Saccharomyces cerevisiae TOD6 (Transcriptional regulatory protein TOD6)

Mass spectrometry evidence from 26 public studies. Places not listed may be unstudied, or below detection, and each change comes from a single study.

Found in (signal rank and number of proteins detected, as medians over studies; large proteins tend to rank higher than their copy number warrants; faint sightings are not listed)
• cultured cells  #2200 of 4000 (16 studies, middle half 2000 to 2400)

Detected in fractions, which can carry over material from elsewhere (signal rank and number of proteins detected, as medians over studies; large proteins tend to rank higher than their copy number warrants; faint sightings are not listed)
• cultured cells, chromatin  #660 of 4600 (1 study)
• cultured cells, nucleus  #1000 of 3400 (1 study)

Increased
• 30 min recovery vs YPE growth, wild type — Saccharomyces cerevisiae cells — 3.1-fold (n=3)
• 2 h recovery vs YPE growth, wild type — Saccharomyces cerevisiae cells — 5.1-fold (n=3)

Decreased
• tunicamycin (4 h) vs untreated — wild-type Saccharomyces cerevisiae cells grown in SCD medium — quantified only in WT untreated (n=4)
• tunicamycin (2 h) vs untreated — wild-type Saccharomyces cerevisiae cells grown in SCD medium — 1.7-fold (n=4)
• rpn4 deletion vs wild type, both untreated — wild-type Saccharomyces cerevisiae cells grown in SCD medium — 2.6-fold (n=4)
• tunicamycin (4 h) vs untreated, in rpn4 deletion cells — wild-type Saccharomyces cerevisiae cells grown in SCD medium — quantified only in rpn4 untreated (n=4)
• ups1Δ vs wild type — Saccharomyces cerevisiae cells grown in synthetic complete glucose medium — 1.6-fold (n=4)
• Zeocin vs untreated, in wild-type cells — chromatin fraction of alpha-factor G1-arrested Saccharomyces cerevisiae cells — 1.7-fold (n=3)
• 2 h glycerol at 37°C vs glucose, wild type — Saccharomyces cerevisiae BY4741 cells — 3-fold (n=4)
• desiccated and rehydrated soluble fraction vs total lysate — clarified lysate of Saccharomyces cerevisiae BY4742 cells from log-phase culture — 1.7-fold (n=3)
• 8 mM DTT (2 h) vs untreated — whole-cell homogenate of Saccharomyces cerevisiae (strain SSY122) cells grown in SCD medium — quantified only in untreated (n=3)
• 2 ug/ml tunicamycin (3 h) vs untreated — whole-cell homogenate of Saccharomyces cerevisiae (strain SSY122) cells grown in SCD medium — quantified only in untreated (n=3)
• ethanol vs glucose as carbon source, wild type — Saccharomyces cerevisiae cells — quantified only in WT glucose (n=4)
• glucose starvation in SC medium for 1 h vs exponential growth in glucose medium — haploid Saccharomyces cerevisiae cells grown in SCD medium — 1.6-fold (n=4)
• glucose starvation in SC medium for 20 h vs exponential growth in glucose medium — haploid Saccharomyces cerevisiae cells grown in SCD medium — 1.9-fold (n=4)

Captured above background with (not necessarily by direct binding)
• Pex3-TurboID pull-down vs control without TurboID, both with 100 µM biotin for 3 h — streptavidin pull-downs from Saccharomyces cerevisiae cells overexpressing Pex3 under the TEF1 promoter, grown in YPAD with biotin — quantified only in Pex3-TurboID (n=3)

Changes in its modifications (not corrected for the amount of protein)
• S206 phosphorylation (P34219): rapamycin for 1 h vs untreated, in npr1 deletion cells — Saccharomyces cerevisiae cells grown in synthetic dextrose complete medium — 3.3-fold lower (n=3)
• S206 phosphorylation (P34219): nitrogen starvation vs exponential growth, wild type — Saccharomyces cerevisiae wild-type cells grown in synthetic dextrose complete medium — 3-fold lower (n=6)
• S206 phosphorylation (P34219): starvation vs exponential growth — Saccharomyces cerevisiae BY4741 cells — 13-fold lower (n=2)
• S224 phosphorylation (P34219): nitrogen starvation vs exponential growth, wild type — Saccharomyces cerevisiae wild-type cells grown in synthetic dextrose complete medium — 2.7-fold higher (n=6)
• S226 phosphorylation (P34219): rapamycin for 1 h vs untreated, in npr1 deletion cells — Saccharomyces cerevisiae cells grown in synthetic dextrose complete medium — 7.2-fold lower (n=3)
• S226 phosphorylation (P34219): PKA inhibitor vs untreated, in exponential growth — Saccharomyces cerevisiae cells grown in SD medium — 22-fold lower (n=3)
• S226 phosphorylation (P34219): 8 days of starvation vs exponential growth, both untreated — Saccharomyces cerevisiae cells grown in SD medium — 42-fold lower (n=3)
• S226 phosphorylation (P34219): heat shock vs exponential growth, both untreated — Saccharomyces cerevisiae cells grown in SD medium — 16-fold lower (n=3)
• S226 phosphorylation (P34219): nitrogen starvation vs exponential growth, wild type — Saccharomyces cerevisiae wild-type cells grown in synthetic dextrose complete medium — 1.9-fold lower (n=6)
• S226 phosphorylation (P34219): starvation vs exponential growth — Saccharomyces cerevisiae BY4741 cells — quantified only in Exponential (n=2)
• S280 phosphorylation (P34219): rapamycin for 1 h vs untreated, in npr1 deletion cells — Saccharomyces cerevisiae cells grown in synthetic dextrose complete medium — 5-fold lower (n=3)
• S280 phosphorylation (P34219): starvation vs exponential growth — Saccharomyces cerevisiae BY4741 cells — 10-fold lower (n=2)
• S298 phosphorylation (P34219): rapamycin for 1 h vs untreated, in npr1 deletion cells — Saccharomyces cerevisiae cells grown in synthetic dextrose complete medium — 4-fold lower (n=3)
• S300 phosphorylation (P34219): rapamycin for 1 h vs untreated, in npr1 deletion cells — Saccharomyces cerevisiae cells grown in synthetic dextrose complete medium — 6.2-fold lower (n=3)
• S300 phosphorylation (P34219): nitrogen starvation vs exponential growth, wild type — Saccharomyces cerevisiae wild-type cells grown in synthetic dextrose complete medium — 2.8-fold lower (n=6)
• S303 phosphorylation (P34219): nitrogen starvation vs exponential growth, wild type — Saccharomyces cerevisiae wild-type cells grown in synthetic dextrose complete medium — 1.7-fold lower (n=6)
• S304 phosphorylation (P34219): rapamycin for 1 h vs untreated, in npr1 deletion cells — Saccharomyces cerevisiae cells grown in synthetic dextrose complete medium — 7.2-fold lower (n=3)
• S304 phosphorylation (P34219): nitrogen starvation vs exponential growth, wild type — Saccharomyces cerevisiae wild-type cells grown in synthetic dextrose complete medium — 1.7-fold lower (n=6)
• S304 phosphorylation (P34219): starvation vs exponential growth — Saccharomyces cerevisiae BY4741 cells — quantified only in Exponential (n=2)
• S307 phosphorylation (P34219): starvation vs exponential growth — Saccharomyces cerevisiae BY4741 cells — 14-fold lower (n=2)
• S314 phosphorylation (P34219): rapamycin for 1 h vs untreated, in npr1 deletion cells — Saccharomyces cerevisiae cells grown in synthetic dextrose complete medium — 3-fold lower (n=3)
• S314 phosphorylation (P34219): starvation vs exponential growth — Saccharomyces cerevisiae BY4741 cells — 17-fold lower (n=2)
• S317 phosphorylation (P34219): nitrogen starvation vs exponential growth, wild type — Saccharomyces cerevisiae wild-type cells grown in synthetic dextrose complete medium — 1.5-fold lower (n=6)
• S318 phosphorylation (P34219): rapamycin for 1 h vs untreated, in npr1 deletion cells — Saccharomyces cerevisiae cells grown in synthetic dextrose complete medium — 3.6-fold lower (n=3)
• S329 phosphorylation (P34219): starvation vs exponential growth — Saccharomyces cerevisiae BY4741 cells — 14-fold lower (n=2)
• S333 phosphorylation (P34219): rapamycin for 1 h vs untreated, in npr1 deletion cells — Saccharomyces cerevisiae cells grown in synthetic dextrose complete medium — 3.8-fold lower (n=3)
• S333 phosphorylation (P34219): nitrogen starvation vs exponential growth, wild type — Saccharomyces cerevisiae wild-type cells grown in synthetic dextrose complete medium — 1.7-fold higher (n=6)
• S337 phosphorylation (P34219): nitrogen starvation vs exponential growth, wild type — Saccharomyces cerevisiae wild-type cells grown in synthetic dextrose complete medium — 2.3-fold lower (n=6)
• S337 phosphorylation (P34219): starvation vs exponential growth — Saccharomyces cerevisiae BY4741 cells — quantified only in Exponential (n=2)
• S341 phosphorylation (P34219): rapamycin for 1 h vs untreated, in npr1 deletion cells — Saccharomyces cerevisiae cells grown in synthetic dextrose complete medium — 2.5-fold lower (n=3)
• S341 phosphorylation (P34219): nitrogen starvation vs exponential growth, wild type — Saccharomyces cerevisiae wild-type cells grown in synthetic dextrose complete medium — 3.5-fold lower (n=6)
• S341 phosphorylation (P34219): starvation vs exponential growth — Saccharomyces cerevisiae BY4741 cells — quantified only in Exponential (n=2)
• S77 phosphorylation (P34219): nitrogen starvation vs exponential growth, wild type — Saccharomyces cerevisiae wild-type cells grown in synthetic dextrose complete medium — 1.9-fold lower (n=6)
• T233 phosphorylation (P34219): nitrogen starvation vs exponential growth, wild type — Saccharomyces cerevisiae wild-type cells grown in synthetic dextrose complete medium — 2.5-fold lower (n=6)
• T475 phosphorylation (P34219): nocodazole mitotic arrest (90 min) vs early S-phase (30 min) after release from G1 — W303 Saccharomyces cerevisiae cells synchronized in G1 with alpha factor and released — 1.4-fold lower (n=3)